Gallus gallus LPCAT2 Uncharacterized protein [A0A1L1RIZ2]

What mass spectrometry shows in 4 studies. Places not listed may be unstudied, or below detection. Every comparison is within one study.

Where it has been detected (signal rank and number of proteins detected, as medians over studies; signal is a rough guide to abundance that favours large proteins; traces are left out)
• chondrogenic micromass culture [rank 1300 of 5900 (1 study)]
• bursa of Fabricius (Gallus gallus with Reticuloendotheliosis virus) [rank 2100 of 5600 (1 study)]
• DT40 cells [rank 2800 of 6100 (1 study)]

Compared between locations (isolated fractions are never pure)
• migrasomes (collagen) vs cell body [Gallus gallus embryo cells]: 1.9× higher (n=3)